Activatory protein CHA4 (CHA4) in Saccharomyces cerevisiae

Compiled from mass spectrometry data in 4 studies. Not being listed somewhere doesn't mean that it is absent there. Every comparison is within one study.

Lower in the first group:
Zeocin vs untreated, in wild-type cells, in chromatin fraction of alpha-factor G1-arrested Saccharomyces cerevisiae cells: 1.5-fold (n=3)

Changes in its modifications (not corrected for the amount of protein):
S149 phosphorylation (P43634): rapamycin for 1 h vs untreated, in npr1 deletion cells, in Saccharomyces cerevisiae cells grown in synthetic dextrose complete medium: 1.5-fold lower (n=3)
S164 and/or S166 phosphorylation (P43634): nitrogen starvation vs exponential growth, wild type, in Saccharomyces cerevisiae wild-type cells grown in synthetic dextrose complete medium: 1.8-fold higher (n=6)
S164 and/or S166 phosphorylation (P43634): starvation vs exponential growth, in Saccharomyces cerevisiae BY4741 cells: 2.8-fold higher (n=2)
S6 phosphorylation (P43634): rapamycin for 1 h vs untreated, in npr1 deletion cells, in Saccharomyces cerevisiae cells grown in synthetic dextrose complete medium: 1.6-fold higher (n=3)
S6 phosphorylation (P43634): nitrogen starvation vs exponential growth, wild type, in Saccharomyces cerevisiae wild-type cells grown in synthetic dextrose complete medium: 1.6-fold higher (n=6)